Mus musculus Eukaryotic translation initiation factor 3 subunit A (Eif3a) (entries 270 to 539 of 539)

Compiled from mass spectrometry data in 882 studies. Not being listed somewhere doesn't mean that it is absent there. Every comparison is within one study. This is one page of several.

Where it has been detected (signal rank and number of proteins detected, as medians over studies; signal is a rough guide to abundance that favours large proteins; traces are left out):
- olfactory bulb — no. 810 of 3600 (3 studies, 690 to 1100)
- primary hepatocytes — no. 950 of 4900 (2 studies, 760 to 1100)
- ileum — no. 550 of 1600 (3 studies, 130 to 570)
- sperm — no. 900 of 4200 (3 studies, 610 to 1300)
- bone marrow-derived macrophages (Mus musculus with Mycobacterium avium) — no. 650 of 2100 (1 study)
- 3T3-L1 adipocytes — no. 760 of 3000 (1 study)
- gonadal adipose tissue — no. 1200 of 6400 (1 study)
- colon secretory progenitor cells — no. 490 of 1100 (1 study)
- retina — no. 890 of 3800 (14 studies, middle half 450 to 1300)
- hippocampus — no. 980 of 4300 (41 studies, middle half 610 to 1300)
- blood myeloid cells — no. 1200 of 6000 (1 study)
- sciatic nerve — no. 1100 of 5500 (6 studies, 310 to 1700)
- cortical GFP-negative cells — no. 950 of 3900 (2 studies, 890 to 1000)
- colon enterocytes — no. 590 of 1500 (1 study)
- right ventricle — no. 1100 of 4800 (4 studies, 540 to 1200)
- astrocytes — no. 1300 of 6800 (2 studies, 500 to 2000)
- full-grown oocytes — no. 870 of 3200 (2 studies, 750 to 990)
- flexor digitorum brevis muscle — no. 630 of 1700 (1 study)
- tibialis anterior muscle — no. 690 of 2000 (3 studies, 620 to 1000)
- hypothalamus — no. 1200 of 6200 (6 studies, 910 to 2300)
- bone marrow stromal cells — no. 440 of 800 (1 study)
- adipose tissue — no. 1300 of 6500 (1 study)
- 4-cell embryo — no. 720 of 2000 (3 studies, 440 to 800)
- brown adipose tissue — no. 980 of 3800 (12 studies, middle half 490 to 1100)
- skeletal muscle — no. 920 of 3300 (15 studies, middle half 650 to 1200)
- retinal progenitor cells — no. 1100 of 4700 (1 study)
- Hoxb8-derived neutrophils — no. 1000 of 3900 (1 study)
- ear dermis — no. 720 of 2000 (1 study)
- oocytes — no. 740 of 2000 (7 studies, 320 to 1200)
- glomerulus — no. 1100 of 4200 (5 studies, 400 to 2000)
- germinal vesicle oocytes — no. 1000 of 3800 (2 studies, 810 to 1200)
- subcutaneous white adipose tissue — no. 1300 of 6100 (3 studies, 1100 to 1600)
- striatum — no. 1200 of 5100 (9 studies, middle half 1100 to 1300)
- ventral tegmental area — no. 980 of 3200 (1 study)
- splenic red pulp macrophages — no. 1400 of 6400 (1 study)
- extensor digitorum longus muscle — no. 1000 of 3400 (2 studies, 660 to 1400)
- inhibitory forebrain neurons — no. 1100 of 3800 (1 study)
- aortic arch — no. 770 of 1900 (2 studies, 330 to 1200)
- liver-recruited macrophages — no. 1200 of 4600 (1 study)
- ileum (Mus musculus with Schistosoma mansoni) — no. 580 of 1100 (1 study)
- cortex — no. 1200 of 4200 (1 study)
- cornea — no. 530 of 880 (1 study)
- spinal cord — no. 1000 of 3300 (5 studies, 600 to 1800)
- back skin dermis — no. 800 of 1900 (1 study)
- hematopoietic stem cells — no. 730 of 1500 (3 studies, 130 to 930)
- corpus callosum — no. 1300 of 5100 (2 studies, 750 to 1900)
- skeletal muscle fibers — no. 770 of 1700 (2 studies, 550 to 990)
- small intestine epithelium — no. 1200 of 4200 (2 studies, 970 to 1500)
- colon tuft cells — no. 550 of 830 (1 study)
- tendon — no. 1000 of 3000 (2 studies, 720 to 1400)
- Hepa 1-6 cells — no. 1500 of 6100 (2 studies, 860 to 2200)
- dentate gyrus — no. 1200 of 3800 (2 studies, 1100 to 1300)
- synovial fluid — no. 860 of 2000 (1 study)
- circle of Willis — no. 1200 of 4000 (1 study)
- middle cerebral artery — no. 650 of 1100 (1 study)
- aorta — no. 1200 of 4000 (4 studies, 1000 to 1700)
- midbrain — no. 1400 of 5100 (1 study)
- cornea (Mus musculus with Homo sapiens) — no. 580 of 830 (1 study)
- small mesenteric artery — no. 670 of 1100 (1 study)
- 1-cell embryo — no. 910 of 2000 (2 studies, 890 to 930)
- blood plasma — no. 1000 of 2400 (1 study)
- lung endothelial cells — no. 620 of 900 (1 study)
- prostate — no. 1100 of 3100 (2 studies, 1100 to 1200)
- gastrocnemius muscle — no. 1100 of 3100 (6 studies, 640 to 1300)
- frontal cortex — no. 1500 of 5400 (2 studies, 1200 to 1900)
- kidney cortex — no. 880 of 1700 (2 studies, 830 to 920)
- 2-cell embryo — no. 910 of 1800 (2 studies, 830 to 990)
- cerebellum — no. 1300 of 3600 (11 studies, middle half 900 to 1500)
- metaphase II oocytes — no. 890 of 1600 (1 study)
- heart infarct border zone — no. 1200 of 2900 (1 study)
- trachea — no. 810 of 1300 (1 study)
- brainstem — no. 1700 of 5000 (2 studies, 970 to 2400)
- nucleus accumbens — no. 1100 of 1900 (3 studies, 760 to 1100)
- ventral mesencephalon — no. 940 of 1500 (1 study)
- superior mesenteric artery — no. 1200 of 2400 (1 study)
- oocytes and preimplantation embryos — no. 1300 of 2600 (1 study)
- saliva — no. 1300 of 2700 (1 study)
- peripheral nerve — no. 1400 of 2900 (1 study)
- cerebral microvessels — no. 1400 of 2300 (1 study)
- cerebrospinal fluid — no. 1700 of 2800 (1 study)
- mammary xenograft tumor (Homo sapiens with Mus musculus) — no. 4800 of 8300 (1 study)

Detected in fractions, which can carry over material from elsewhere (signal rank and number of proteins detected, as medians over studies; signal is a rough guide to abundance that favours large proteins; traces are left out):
- testis, 80S ribosomes — no. 5 of 1400 (1 study)
- J774 macrophages, light membranes — no. 15 of 3100 (1 study)
- T-cell blasts, exosomes — no. 19 of 3100 (1 study)
- macrophages, ribosomes — no. 15 of 1400 (1 study)
- embryonic stem cells, ribosome pellet — no. 11 of 730 (1 study)
- embryonic stem cells, ribosome-associated proteins — no. 14 of 730 (1 study)
- T-cell blasts, T-cell immunological synaptosomes — no. 46 of 3300 (1 study)
- MH-S cells, extracellular vesicles — no. 57 of 4300 (1 study)
- neocortex, 80S ribosomes — no. 46 of 2200 (1 study)
- liver, post-nuclear supernatant — no. 64 of 3800 (1 study)
- primary myoblasts, cytoplasm — no. 78 of 3800 (1 study)
- SCLC cells, extracellular vesicles — no. 64 of 2300 (1 study)
- dermal microvascular endothelial cells, extracellular vesicles — no. 81 of 3300 (1 study)
- embryonic fibroblasts, chromatin gradient fraction 3 — no. 46 of 990 (1 study)
- embryonic stem cells, cytosol — no. 100 of 3300 (1 study)
- embryonic fibroblasts, membranes — no. 120 of 3700 (1 study)
- embryonic tissues, ribosomes — no. 52 of 570 (1 study)
- iKras PDAC cells, RNA-bound proteins (OOPS interface) — no. 110 of 2200 (1 study)
- heart left ventricle, soluble fraction — no. 160 of 3800 (1 study)
- spinal cord, insoluble fraction — no. 160 of 3800 (1 study)
- iKras PDAC cells, OOPS organic phase — no. 140 of 2600 (1 study)
- MC3T3-E1 osteoblasts, extracellular vesicles — no. 71 of 650 (1 study)
- neocortex, polysomes — no. 120 of 2000 (1 study)
- MC38 cells, culture medium — no. 130 of 1800 (1 study)
- pancreas, soluble fraction — no. 200 of 4000 (1 study)
- small intestinal epithelial cells, cytosol — no. 220 of 4900 (1 study)
- MIN6 cells, extracellular vesicles — no. 110 of 1100 (1 study)
- bone marrow, cytoplasm — no. 290 of 7300 (1 study)
- RAW264.7 osteoclast-like cells, extracellular vesicles — no. 93 of 610 (1 study)
- hepatic stellate cells, cytosol — no. 210 of 3100 (1 study)
- cortical neurons, membranes — no. 170 of 1900 (1 study)
- embryonic fibroblasts, cytoplasm — no. 180 of 2000 (1 study)
- intestinal organoids, mitochondria — no. 210 of 2700 (1 study)
- pancreatic cancer cells, culture medium — no. 220 of 2800 (1 study)
- cerebral cortex, synaptoneurosomes — no. 390 of 8600 (1 study)
- cytotoxic T cells, extracellular vesicles — no. 170 of 1500 (1 study)
- liver, extracellular vesicles — no. 160 of 1400 (1 study)
- gastrocnemius muscle, soluble fraction — no. 300 of 4300 (1 study)
- C2C12 cells, cytoplasm — no. 380 of 6900 (1 study)
- mesothelial cells, cytosol — no. 300 of 4200 (1 study)
- embryonic stem cells, nuclear extract — no. 240 of 2700 (1 study)
- astrocytes, culture medium — no. 280 of 3400 (1 study)
- epiblast stem cells, chromatin — no. 300 of 4000 (1 study)
- stem cells, chromatin — no. 320 of 4300 (1 study)
- bone marrow, membranes — no. 470 of 8500 (1 study)
- primary hepatocytes, culture medium — no. 280 of 2900 (1 study)
- bone marrow c-Kit+ cells, culture medium — no. 170 of 1000 (1 study)
- GT1-7 cells, mitochondria — no. 320 of 3400 (1 study)
- gonadal white adipocytes, culture medium — no. 480 of 6900 (1 study)
- prostate dorsolateral lobe, extracellular matrix — no. 210 of 1200 (1 study)
- GT1-7 cells, light organelle pellet — no. 360 of 3500 (1 study)
- heart, membranes — no. 390 of 3800 (2 studies, 250 to 520)
- brain, nucleus — no. 350 of 3100 (1 study)
- 9091 pancreatic cancer cells, culture medium — no. 330 of 2700 (1 study)
- lung, extracellular vesicles — no. 390 of 3600 (1 study)
- brain endothelial cells, extracellular vesicles — no. 460 of 4900 (1 study)
- cytotoxic T cells, culture medium — no. 220 of 1000 (1 study)
- cortical cultures, culture medium — no. 350 of 2500 (1 study)
- retina photoreceptor segments, photoreceptor segments — no. 400 of 3000 (1 study)
- liver, cytoplasm — no. 610 of 6600 (1 study)
- skeletal muscle, cytosol — no. 290 of 1500 (1 study)
- bone marrow-derived dendritic cells, phagosomes — no. 370 of 2300 (1 study)
- bone marrow neutrophils, neutrophil extracellular traps — no. 520 of 4600 (1 study)
- retina, membranes — no. 500 of 4200 (1 study)
- brown adipose tissue, mitochondria — no. 510 of 4300 (1 study)
- C2C12 myotubes, culture medium — no. 270 of 1200 (1 study)
- embryonic stem cells, mitotic chromosomes — no. 440 of 3100 (1 study)
- embryonic stem cells, nucleus — no. 520 of 4200 (3 studies, 86 to 850)
- 8661 pancreatic cancer cells, culture medium — no. 420 of 2600 (1 study)
- small intestinal epithelial cells, membranes — no. 680 of 6400 (1 study)
- TKE2 cells, extracellular vesicles — no. 300 of 1200 (1 study)
- heart, mitochondria — no. 360 of 1700 (1 study)
- frontal cortex, synaptosomes — no. 480 of 3000 (1 study)
- Neuro-2a cells, soluble fraction — no. 320 of 1300 (1 study)
- hepatocytes, culture medium — no. 340 of 1400 (1 study)
- bone marrow neutrophils, neutrophil extracellular traps (Mus musculus with SFTS virus) — no. 600 of 4200 (1 study)
- 4T1 cells, extracellular vesicles — no. 310 of 1100 (1 study)
- cortical cultures, culture medium (Mus musculus with Human alphaherpesvirus 1) — no. 480 of 2600 (1 study)
- cancer-associated fibroblasts, culture medium — no. 570 of 3400 (1 study)
- liver, nuclear extract — no. 780 of 6500 (1 study)
- brain endothelial cells, culture medium — no. 440 of 2000 (1 study)
- MC3T3-E1 cells, matrix vesicles — no. 400 of 1600 (1 study)
- pluripotent stem cells, chromatin — no. 770 of 5600 (1 study)
- bone marrow-derived macrophages, culture medium — no. 360 of 1200 (1 study)
- early differentiated embryonic stem cells, chromatin — no. 670 of 4200 (1 study)
- cerebral cortex, cytosol — no. 950 of 8200 (1 study)
- mesothelial cells, membranes — no. 850 of 6000 (1 study)
- cortical neuron soma, soma — no. 850 of 5800 (1 study)
- hepatic stellate cells, membranes — no. 690 of 3900 (1 study)
- primary hepatocytes, insoluble fraction — no. 530 of 2200 (1 study)
- hippocampus, cytosol — no. 1000 of 7800 (1 study)
- embryonic stem cells, chromatin — no. 680 of 3500 (1 study)
- kidney, extracted fraction — no. 560 of 2300 (1 study)
- retina outer nuclear layer, outer nuclear layer — no. 660 of 3200 (1 study)
- lung, soluble fraction — no. 520 of 1900 (1 study)
- kidney, nuclear extract — no. 1100 of 7200 (1 study)
- liver, extracellular matrix — no. 660 of 2800 (1 study)
- pachytene/diplotene/diakinesis spermatocytes, chromatin — no. 590 of 2000 (1 study)
- lung, nuclear extract — no. 1100 of 7400 (1 study)
- brown adipocytes, mitochondria — no. 760 of 3200 (1 study)
- brain, membranes — no. 860 of 3900 (1 study)
- E0771 LM2 cells, plasma membrane — no. 800 of 3300 (1 study)
- heart, decellularized extracellular matrix — no. 720 of 2600 (1 study)
- C2C12 cells, nucleus — no. 1100 of 5800 (1 study)
- liver, nucleus — no. 760 of 2800 (1 study)
- inferior colliculus, synaptosome-enriched P2 fraction — no. 1000 of 4700 (1 study)
- brain microvessels, microvascular fragments — no. 1500 of 9100 (1 study)
- brain, synaptic vesicles — no. 930 of 3100 (1 study)
- striatum, synaptosomes — no. 1600 of 7800 (1 study)
- hippocampus, synaptosomes — no. 1400 of 6400 (2 studies, 520 to 2400)
- cerebral cortex, synaptosomes — no. 1500 of 6400 (2 studies, 620 to 2300)

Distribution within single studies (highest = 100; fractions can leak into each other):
- blastocyst 100, morula 39, 8-cell embryo 13, 4-cell embryo 9, down to 2-cell embryo 4
- spleen 100, liver 63, lung 62, kidney 60, down to heart 38
- liver 100, kidney 78, brain 48
- intestinal crypt (Paneth cell-enriched) 100, intestinal smooth muscle 59, intestinal villus 35
- thymus 100, spleen 67, lung 20, kidney 4
- blastocyst 100, morula 73, 8-cell embryo 57, 4-cell embryo 40, down to late 1-cell embryo 35
- BV-2 cells 100, cultured microglia 86, microglia 42
- liver 100, kidney 74, brain 52
- bone marrow 100, spleen 87, stomach 55, large intestine 44, down to heart 19
- dorsal root ganglion 100, paw skin 98, dorsal spinal cord 53, sciatic nerve 50
- fractions of neural stem cells: cytosol 100, whole 59, nucleus 27
- fractions of 4T1 cells: 2800 g pellet 100, large extracellular vesicles 76, small extracellular vesicles 73, blebbisomes 52, down to motile vesicles 9

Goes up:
- primary B cells from mouse lymph nodes, activated in culture; LPS + IL-4 stimulation vs naive: 2.3× (n=3)
- primary B cells from mouse lymph nodes; activated vs naive: 2.3× (n=3)
- CD19+ B cells sorted from lymph nodes of adult C57BL/6 mice; LPS and IL-4 (24 h) vs naive: 1.9× (n=3)
- B cells purified from lymph nodes of adult C57BL/6 mice; anti-CD40 + IL-4 (40 h) vs naive: 1.8× (n=3)
- B cells purified from lymph nodes of adult C57BL/6 mice; anti-IgM (40 h) vs naive: 2.1× (n=3)
- B cells purified from lymph nodes of adult C57BL/6 mice; anti-IgM + anti-CD40 (40 h) vs naive: 2.3× (n=3)
- B cells purified from lymph nodes of adult C57BL/6 mice; anti-IgM + anti-CD40 + IL-4 (40 h) vs naive: 2.2× (n=3)
- B cells purified from lymph nodes of adult C57BL/6 mice; anti-IgM + IL-4 (40 h) vs naive: 2.1× (n=3)
- blastocysts from C57BL/6J female x PWK/PhJ male mice, cultured in vitro from 8-cell embryos vs full-grown oocytes of C57BL/6J female mice; blastocyst vs full-grown oocyte: 3.5× (n=2)
- flow-sorted bone marrow neutrophils of adult mice; Candida albicans infection (5 days) vs PBS injection: 1.6× (n=3)
- CD8+ T cells from wild-type mice; CD3/CD28 stimulation for 48 h vs not stimulated, Foxk1 knockout: 2× (n=4)
- isolated colonic epithelial cells of mice; Citrobacter rodentium infection (14 days) vs uninfected, in epithelial Dhps-deleted mice: 1.8× (n=3)
- EpCAM+ colonic epithelial cells sorted from distal colon of C57BL/6 mice; C. rodentium-attached vs non-attached cells, wild-type infection at 6 dpi: 1.3× (n=3)
- hippocampus of adult male C57BL/6 mice; chronic restraint stress vs no stress, both on control diet: 2.8× (n=8)
- liver of LAP-tTA/tetO-MYC mice; MYC-driven hepatocellular carcinoma (MYC on) vs normal liver (MYC off): 1.6× (n=9)
- mouse oocytes and pre-implantation embryos, zona pellucida removed; morula vs 8-cell embryo: 2.9× (n=2)
- naive CD4+ T cells purified from spleens of mice; 24 h activation with anti-CD3/CD28 vs resting, young mice: 1.8× (n=3)
- mouse NIH/3T3 fibroblasts; cycloheximide vs control: 1.5× (n=4)

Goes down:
- mouse Ba/F3 cells expressing FLT3-ITD with the insertion in the juxtamembrane domain; quizartinib (24 h) vs untreated: 1.6× (n=4)
- brain of C57BL/6J mice; 4 weeks vs 1 week of age: 1.6× (n=9)
- conditioned serum-free medium of differentiated C2C12 myotubes; insulin (10 nM, 6 h) vs untreated: 1.5× (n=5)
- mouse embryonic fibroblasts and early iPSC colonies during reprogramming with Yamanaka factors; CYLD-deficient vs wild-type, day 3 of reprogramming: 1.5× (n=3)
- mouse embryonic fibroblasts and early iPSC colonies during reprogramming with Yamanaka factors; CYLD-deficient vs wild-type, day 4 of reprogramming: 1.8× (n=3)
- neutrophils differentiated from mouse Hoxb8 cells for 4 days vs mouse Hoxb8 cell-derived progenitors, before differentiation; day 4 neutrophils vs day 0 progenitors, control cells: 1.6× (n=3)
- inguinal white adipose tissue of adult male C57BL/6J mice; high-fat diet-induced obesity vs chow-fed control: 1.5× (n=5)
- mitochondria isolated from liver of adult C3H/HeJ mice; DEN-induced tumor vs saline-treated liver: 1.9× (n=8)
- matrix vesicles isolated from extracellular matrix of MC3T3-E1 mouse osteoblast cultures; day 21 vs day 7 of osteogenic differentiation: 1.7× (n=3)
- back skin of mice; old vs young: 1.5× (n=4)

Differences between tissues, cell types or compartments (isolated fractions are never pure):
- extracellular vesicles from mouse 4T1 breast cancer cells; MoVes vs small EVs: 7.5× lower (n=3)
- extracellular vesicles from mouse 4T1 breast cancer cells; MoVes vs large EVs: 10× lower (n=3)
- Mus musculus; GFP-positive interneurons vs GFP-negative cells, both sham: 2× lower (n=6)
- Mus musculus; dorsal spinal cord vs dorsal root ganglia: 1.9× lower (n=6)
- laser-capture microdissected regions of mouse small intestine; crypt region (Paneth cell-enriched) vs villi: 2.3× higher (n=3)
- laser-capture microdissected regions of mouse small intestine; crypt region (Paneth cell-enriched) vs smooth muscle: 1.6× higher (n=3)
- Mus musculus; kidney vs brain: 1.6× higher (n=2)
- Mus musculus; kidney vs brain: 1.4× higher (n=2)
- Mus musculus; liver vs brain: 2.1× higher (n=2)
- Mus musculus; liver vs brain: 1.9× higher (n=2)
- Mus musculus; lung vs kidney: 4.2× higher (n=3)
- Mus musculus nuclear extract; lung vs liver, ZT7: 2.6× lower (n=3)
- mouse neural stem cells; nucleus vs whole cell input: 2.2× lower (n=4)
- mouse neural stem cells; nucleus vs cytosol: 3.8× lower (n=4)
- Mus musculus; outer nuclear layer vs photoreceptor segments, in control mice: 1.9× lower (n=6)
- Mus musculus; epithelial cell-enriched fraction vs whole jejunum tissue: 1.5× lower (n=9)
- Mus musculus T-cell blasts; TIS vs parental cell lysate: 2.1× higher (n=3)
- Mus musculus T-cell blasts; exosomes vs parental cell lysate: 5.5× higher (n=3)
- Mus musculus T-cell blasts; TIS vs parental cell lysate: 4.5× lower (n=3)
- Mus musculus T-cell blasts; exosomes vs parental cell lysate: 1.8× higher (n=3)

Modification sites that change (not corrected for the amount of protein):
- S1028 phosphorylation (P23116): isolated pancreatic islets of mice; norepinephrine (30 min) vs untreated: 1.3× lower (n=3)
- S1149 phosphorylation (P23116): cortex of 4-6 week-old mice; TrkC D240A;D242A knock-in vs wild type: 1.4× higher (n=4)
- S1149 phosphorylation (P23116): ULK1/ULK2 double knockout mouse embryonic fibroblasts; HBSS starvation (1 h) vs fed DMEM, in ULK1-re-expressing cells: 2.3× lower (n=5)
- S1149 phosphorylation (P23116): cultured hippocampal neurons from mouse embryos (DIV21); high KCl (56 mM, 5 min) vs low KCl (5.6 mM, 5 min): 1.9× lower (n=4)
- S1223 phosphorylation (P23116): quiescent primary lung fibroblasts from mice, grown to confluence in culture; 32 °C vs 37 °C, both in 350 mOsm/l medium: 1.6× lower (n=2)
- S584 phosphorylation (P23116): 3T3-L1 adipocytes differentiated in culture from fibroblasts; BCNU and auranofin (2 h) vs untreated, both stimulated with insulin: 1.7× lower (n=4)
- S584 phosphorylation (P23116): 3T3-L1 adipocytes differentiated in culture from fibroblasts; insulin stimulation vs no insulin, both untreated: 2.9× higher (n=4)
- S584 phosphorylation (P23116): Erk1-knockout, Erk2-null mouse embryonic stem cells expressing analogue-sensitive Erk2 Q103A and inducible cRAF-ErT2; 4OHT induction of cRAF-ErT2 (2 h) vs non-induced, both with DMSO: 2.2× higher (n=3)
- S584 phosphorylation (P23116): Erk1-knockout, Erk2-null mouse embryonic stem cells expressing analogue-sensitive Erk2 Q103A and inducible cRAF-ErT2; 1-NM-PP1 vs DMSO pretreatment, both with 4OHT induction: 2.3× lower (n=3)
- S584 phosphorylation (P23116): hippocampus of adult male C57BL/6N mice; pilocarpine-induced status epilepticus vs mock treatment, both 4 h after, diazepam given to both: 1.5× higher (n=4)
- S584 phosphorylation (P23116): hippocampus of adult male C57BL/6N mice; pilocarpine-induced status epilepticus vs mock treatment, both 24 h after, diazepam given to both: 1.5× higher (n=4)
- S584 phosphorylation (P23116): liver of mice; long-acting glucagon analogue vs vehicle, chow diet: 2.3× higher (n=4)
- T574 phosphorylation (P23116): cultured hippocampal neurons from mouse embryos (DIV21); high KCl (56 mM, 5 min) vs low KCl (5.6 mM, 5 min): 2.9× higher (n=4)
- T574 phosphorylation (P23116): hippocampus of adult male C57BL/6N mice; pilocarpine-induced status epilepticus vs mock treatment, both 4 h after, diazepam given to both: 1.5× lower (n=4)
- T982 phosphorylation (P23116): liver of mice; long-acting glucagon analogue vs vehicle, chow diet: 3.3× higher (n=4)
- T982 phosphorylation (P23116): quiescent primary lung fibroblasts from mice, grown to confluence in culture; 32 °C vs 37 °C, both in 350 mOsm/l medium: 1.6× lower (n=2)
- T982 phosphorylation (P23116): muscle bundles of mice; compound 258 (30 min) vs vehicle (30 min): 4.4× higher (n=5)
- Y72 phosphotyrosine (P23116): mouse NMuMG mammary epithelial cells stably expressing the indicated construct; Fgfr2 lacking exon 18 vs full-length Fgfr2: 1.7× lower (n=3)